Homeobox protein Hox-B3 (HOXB3), Homo sapiens

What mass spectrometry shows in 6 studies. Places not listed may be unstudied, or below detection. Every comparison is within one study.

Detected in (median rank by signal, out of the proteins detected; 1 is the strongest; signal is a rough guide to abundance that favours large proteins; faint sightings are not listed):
  pancreatic cancer cell lines	no. 1000 of 3500 (1 study)
  skeletal muscle	no. 1700 of 5100 (1 study)

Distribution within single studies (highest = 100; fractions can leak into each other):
  Jurkat cells 100, REH cells 73, PEER cells 46, A3 cells 44, down to CCRF-SB cells 2

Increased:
  squamous cell carcinoma vs adenocarcinoma — early-stage non-small cell lung cancer tumours — 1.3x (n=32)
  500 nM brequinar (7 days) vs DMSO — human PaTu-8902 pancreatic cancer cells — 1.3x (n=3)

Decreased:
  5 µM FRB44 vs untreated — patient-derived GNS166 glioma stem cells cultured as adherent neural stem cell cultures — 3.5x (n=4)